**Mus musculus Nt5dc2, 5'-nucleotidase domain containing 2**

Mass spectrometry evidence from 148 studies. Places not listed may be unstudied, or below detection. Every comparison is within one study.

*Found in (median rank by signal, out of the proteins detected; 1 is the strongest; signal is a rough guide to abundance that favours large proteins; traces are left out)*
* somites	#460 of 7500 (1 study)
* anterior presomitic mesoderm	#490 of 7500 (1 study)
* retinal progenitor cells	#410 of 4700 (1 study)
* hematopoietic progenitor cells	#560 of 6600 (1 study)
* posterior presomitic mesoderm	#620 of 7400 (1 study)
* tail tendon	#370 of 2300 (1 study)
* head	#610 of 5800 (1 study)
* embryonic cerebral cortex	#1100 of 6200 (2 studies, 730 to 1400)
* embryo	#1000 of 5700 (1 study)
* spinal cord stem cell cultures	#1000 of 4900 (1 study)
* neural progenitor cells	#1200 of 6300 (1 study)
* neocortex	#1100 of 5100 (1 study)
* MIN6 cells	#1200 of 5600 (2 studies, 520 to 1800)
* C2C12 cells	#1400 of 7200 (1 study)
* Hoxb8 progenitor cells	#1200 of 4800 (1 study)
* blood progenitor cells	#1600 of 8300 (1 study)
* Hoxb8-derived neutrophils	#1100 of 3900 (1 study)
* pancreatic epithelial cells	#1300 of 5400 (1 study)
* neural stem cells	#1100 of 3400 (1 study)
* gastruloids	#1400 of 5000 (1 study)
* KP-1 cells	#1200 of 3600 (1 study)
* T cells	#1600 of 6100 (1 study)
* fibroblasts	#1600 of 6400 (2 studies, 1300 to 1900)
* back skin	#1300 of 3600 (1 study)
* cardiomyocytes	#1600 of 5500 (1 study)
* forepaw	#1300 of 3500 (1 study)
* bone marrow inflammatory monocytes	#1800 of 6700 (1 study)
* thymus	#2000 of 8000 (1 study)
* cerebellum	#2000 of 6500 (2 studies, 770 to 3300)
* MH22a cells	#2000 of 6300 (1 study)
* bone marrow-derived macrophages	#2100 of 6200 (4 studies, 2000 to 2200)
* spinal cord neural stem cells	#2000 of 5400 (1 study)
* 3T3-L1 adipocytes	#1500 of 3000 (1 study)
* pancreatic islets	#2100 of 5900 (3 studies, 1800 to 3600)
* hippocampal neurons	#2300 of 7300 (2 studies, 2000 to 2600)
* AML cells	#2100 of 5600 (1 study)
* lung fibroblasts	#2400 of 7100 (1 study)
* lung	#2400 of 6600 (8 studies, middle half 2000 to 3100)
* NSC-34 cells	#2300 of 6300 (1 study)
* IMG microglial cells	#2600 of 7700 (2 studies, 2300 to 2900)
* embryonic fibroblasts	#2500 of 6800 (7 studies, 1300 to 4500)
* BV-2 cells	#2600 of 7100 (2 studies, 2200 to 2900)
* cortical neurons	#2500 of 6500 (4 studies, 1600 to 4900)
* cortical astrocytes	#2500 of 6500 (1 study)
* Pfa1 cells	#2000 of 4100 (1 study)
* skin	#2400 of 5500 (2 studies, 1800 to 2900)
* brain endothelial cells	#2800 of 7200 (1 study)
* embryonic stem cells	#2300 of 5000 (10 studies, middle half 1300 to 2900)
* cortical cultures (Mus musculus with Human alphaherpesvirus 1)	#2100 of 4100 (1 study)
* LM3 cells	#2500 of 5800 (1 study)
* spleen	#2900 of 7500 (3 studies, 2400 to 4900)
* retina	#2300 of 4500 (4 studies, 2100 to 2500)
* bone marrow	#3000 of 7600 (2 studies, 2100 to 4000)
* mast cells	#2900 of 6600 (1 study)
* cultured microglia	#3000 of 7000 (1 study)
* testis	#3100 of 7200 (1 study)
* kidney	#3200 of 7500 (4 studies, 1100 to 6100)
* pluripotent stem cells	#3100 of 7000 (1 study)
* cortical cultures	#2400 of 4200 (1 study)
* KPK cells	#2300 of 3700 (1 study)
* LLC cells	#2800 of 5500 (1 study)
* preosteoclasts	#2900 of 5600 (1 study)
* primary myoblasts	#2800 of 5000 (2 studies, 1400 to 4200)
* sperm	#2600 of 4200 (1 study)
* NIH-3T3 cells	#3300 of 6800 (1 study)
* blood myeloid cells	#3200 of 6000 (1 study)
* iKras PDAC cells	#3000 of 5100 (1 study)
* heart	#3200 of 6000 (5 studies, 1400 to 3700)
* heart left ventricle	#3000 of 5100 (1 study)
* CD8+ T cells	#3700 of 7700 (5 studies, 1900 to 4700)
* N9 microglia	#3400 of 6300 (1 study)
* calvaria	#2900 of 4600 (1 study)
* left atrium	#3200 of 5500 (1 study)
* mIMCD-3 cells	#3000 of 4700 (1 study)
* skin fibroblasts	#3300 of 5400 (1 study)
* hepatoma cells	#4200 of 8600 (1 study)
* Th2 cells	#3900 of 7200 (2 studies, 3200 to 4500)
* right atrium	#3500 of 5500 (1 study)
* forebrain	#4100 of 7600 (1 study)
* B16 cells	#3600 of 5600 (1 study)
* primary neurons	#4700 of 9200 (1 study)
* kidney tubules	#4200 of 6600 (1 study)
* liver	#4600 of 7800 (5 studies, 2800 to 5200)
* ML-1 cells	#4500 of 7000 (1 study)
* glomeruli	#5700 of 9700 (1 study)
* kidney glomerulus	#5500 of 8800 (1 study)

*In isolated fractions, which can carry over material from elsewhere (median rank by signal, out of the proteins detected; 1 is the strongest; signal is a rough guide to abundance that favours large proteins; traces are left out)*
* frontal cortex, synaptosomes	#500 of 3000 (1 study)
* pancreas, soluble fraction	#770 of 4000 (1 study)
* stem cells, chromatin	#830 of 4300 (1 study)
* primary myoblasts, cytoplasm	#820 of 3800 (1 study)
* C2C12 cells, cytoplasm	#1200 of 6900 (1 study)
* brown adipocytes, mitochondria	#820 of 3200 (1 study)
* small intestinal epithelial cells, membranes	#1500 of 6400 (1 study)

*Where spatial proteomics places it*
* mitochondrion	cortical neurons, primary neurons, RAW264.7 cells
* cytoplasm	liver

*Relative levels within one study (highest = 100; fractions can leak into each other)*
* BV-2 cells 100, cultured microglia 85, microglia 9
* lung 100, bone marrow 96, spleen 78, kidney 35, down to brain 23

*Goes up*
* primary B cells from mouse lymph nodes | activated vs naive | quantified only in Activated control (n=3)
* splenic CD23+ B cells from mice, purified and stimulated in vitro | TLR9 ligand added vs none, in wild-type B cells stimulated with anti-IgM and anti-CD40 | 1.8-fold (n=4)
* splenic CD23+ B cells from mice, purified and stimulated in vitro | TLR9 ligand added vs none, in Rock1 knockout B cells stimulated with anti-IgM and anti-CD40 | 2-fold (n=4)
* B cells purified from lymph nodes of adult C57BL/6 mice | anti-CD40 + IL-4 (40 h) vs naive | quantified only in CD40 + IL-4 (n=3)
* B cells purified from lymph nodes of adult C57BL/6 mice | anti-IgM + anti-CD40 (40 h) vs naive | quantified only in IgM + CD40 (n=3)
* B cells purified from lymph nodes of adult C57BL/6 mice | anti-IgM + anti-CD40 + IL-4 (40 h) vs naive | quantified only in IgM + CD40 + IL-4 (n=3)
* B cells purified from lymph nodes of adult C57BL/6 mice | anti-IgM + IL-4 (40 h) vs naive | quantified only in IgM + IL-4 (n=3)
* C2C12 mouse myoblast cells | Zbed6 knockout vs wild type | 2.6-fold
* C2C12 mouse myoblast cell lysates | Igf2 GGCT motif deletion vs wild type | 1.7-fold
* CD8+ T cells from wild-type mice | CD3/CD28 stimulation for 48 h vs not stimulated, Foxk1 knockout | 3.7-fold (n=4)
* mouse embryonic fibroblasts and early iPSC colonies during reprogramming with Yamanaka factors | CYLD-deficient vs wild-type, day 3 of reprogramming | 2.2-fold (n=3)
* mouse embryonic fibroblasts and early iPSC colonies during reprogramming with Yamanaka factors | CYLD-deficient vs wild-type, day 4 of reprogramming | 2.6-fold (n=3)
* mouse embryonic stem cells (E14TG2a) differentiated towards epiblast-like cells | 48 h of epiblast-like cell induction vs untreated | 5-fold (n=4)
* mouse embryonic stem cells (E14TG2a) differentiated towards epiblast-like cells | 72 h of epiblast-like cell induction vs untreated | 6.4-fold (n=4)
* mouse E14Tg2a embryonic stem cells | serum/LIF steady state vs 2iL ground state | 2.7-fold (n=3)
* mouse E14Tg2a embryonic stem cells | epiblast-like stem cells (72 h) vs 2iL ground state | 3.6-fold (n=3)
* mouse E14Tg2a embryonic stem cells | 2iL to serum/LIF for 3 days vs 2iL | 3.5-fold (n=3)
* mouse E14Tg2a embryonic stem cells | 2iL to serum/LIF for 7 days vs 2iL | 3.6-fold (n=3)
* mouse embryonic stem cell-derived gastruloids | 48 h vs 0 h | 1.6-fold (n=3)
* mouse embryonic stem cell-derived gastruloids | 72 h vs 0 h | 1.8-fold (n=3)
* mouse embryonic stem cell-derived gastruloids | 96 h vs 0 h | 1.7-fold (n=3)
* mouse embryonic stem cell-derived gastruloids | 120 h vs 0 h | 2.4-fold (n=3)
* liver of mice | CDAHFD vs regular chow | 1.5-fold (n=6)
* lung tissue of mice | bleomycin vs saline, in Vcan heterozygous mice | 1.5-fold (n=3)
* in vitro polarised CD4+ T cells from spleen and lymph nodes of mice | HDAC1 knockout vs wild type, under classical Th2 polarisation | 2.1-fold (n=4)

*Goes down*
* brain of C57BL/6J mice | 4 weeks vs 1 week of age | 9.1-fold (n=9)
* in vitro activated cytotoxic T lymphocytes from mouse, maintained in IL-2 | Usp30 knockout vs wild type, IL-2 maintained | 8.9-fold (n=4)
* in vitro activated cytotoxic T lymphocytes from mouse, maintained in IL-2 | Usp30 knockout vs wild type, both restimulated with anti-CD3 for 4.5 h | 4.9-fold (n=4)
* in vitro activated cytotoxic T lymphocytes from mouse, maintained in IL-2 | Usp30 knockout vs wild type, both restimulated with anti-CD3 for 4.5 h plus cycloheximide | 18-fold (n=4)
* mouse EPP2 pancreatic cancer cells with doxycycline-induced Cas9 | Elp3 knockout vs control, both with 50 nM rapamycin | 1.6-fold (n=5)
* NP-40 soluble fraction of left ventricles of 14-17 week old mice | Rbm20 knockout vs wild type | 1.6-fold (n=4)
* immortalized adult-derived mouse microglial (IMG) cells | LPS (24 h) vs untreated, in wild type cells | 1.7-fold (n=3)
* immortalized adult-derived mouse microglial (IMG) cells | LPS (24 h) vs untreated, in Kdm5b knockout cells | 1.5-fold (n=3)
* kidney of C57BL/6J mice | 4 weeks vs 1 week of age | 4.1-fold (n=10)
* Slc33a1 knockout KPK mouse lung cancer cells | Slc33a1 knockout with empty vector vs Slc33a1 cDNA add-back | 1.7-fold (n=3)
* livers of adult female mice after 24 h fasting | hepatocyte Tsc1 knockout with RagA GTP vs wild type | 1.5-fold (n=4)
* quiescent primary lung fibroblasts from mice, grown to confluence in culture | 450 mOsm/l medium vs 350 mOsm/l control, both at 37 °C | 1.4-fold (n=2)
* cultured primary mouse mast cells | IL-4 vs untreated | 1.7-fold (n=4)
* cultured primary mouse mast cells | IgE and IL-4 vs untreated | 1.7-fold (n=4)
* cultured primary mouse mast cells | IgE and IL-33 vs untreated | 1.8-fold (n=4)
* cultured primary mouse mast cells | IL-4 and IL-33 vs untreated | 1.6-fold (n=4)
* matrix vesicles isolated from extracellular matrix of MC3T3-E1 mouse osteoblast cultures | day 21 vs day 7 of osteogenic differentiation | 1.5-fold (n=3)
* mouse MH22a hepatoma cells | tirapazamine-resistant subline (kept in 5 µM tirapazamine) vs parental line | 1.4-fold (n=3)
* SILAC heavy-labelled mouse MIN6 insulinoma cells | lean-mouse adipocyte EVs (ultracentrifugation) vs vehicle | 1.6-fold (n=4)
* neocortex lysate of CD-1 mice | E15.5 vs E14 | 1.7-fold (n=3)
* neocortex lysate of CD-1 mice | P0 vs E17 | 2.6-fold (n=3)
* oocytes isolated from mouse ovaries | postnatal day 5 vs day 2 | 4.5-fold (n=6)
* oocytes isolated from mouse ovaries | postnatal day 10 vs day 5 | quantified only in P5 (n=6)
* spleen of C57BL/6J mice | 4 weeks vs 1 week of age | 2.3-fold (n=10)
* spleen of C57BL/6J mice | 8 weeks vs 4 weeks of age | 1.7-fold (n=10)
* in vitro polarised CD4+ T cells from spleen and lymph nodes of mice | pathogenic Th2 (TSLP + anti-GITR) vs classical Th2 polarisation, in HDAC1 knockout cells | 1.5-fold (n=4)

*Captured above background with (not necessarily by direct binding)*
* APEX2 proximity-labelling streptavidin pull-downs from mouse C2C12 myoblasts | Twinkle-APEX2 vs empty vector | quantified only in Twinkle-APEX2 (n=3)
* APEX2 proximity-labelling streptavidin pull-downs from mouse C2C12 myoblasts | Twinkle-K320E-APEX2 vs empty vector | quantified only in K320E-APEX2 (n=3)
* acyl-biotin exchange pull-downs from immortalized mouse bone marrow-derived macrophages | hydroxylamine-treated vs no-hydroxylamine control, untreated cells | 2.4-fold (n=3)
* anti-GFP pull-downs from mouse MIN6 cells expressing GFP-liprin-α1 vs anti-GFP pull-downs from mouse MIN6 cells expressing GFP | GFP-liprin-α1 pull-down vs GFP alone, basal glucose | quantified only in Liprin basal (n=3)

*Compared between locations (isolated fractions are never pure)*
* Mus musculus | brain capillary fraction vs whole brain lysate | 2.3-fold higher (n=4)
* FACS-sorted cells from mouse embryonic stem cell-derived gastruloids | BFP-positive vs reporter-negative cells | 2.5-fold lower (n=3)
* Mus musculus nuclear extract | lung vs liver, ZT10 | 7.7-fold higher (n=3)
* heart tissue of mice | right atrium vs right ventricle | 6.9-fold higher (n=3)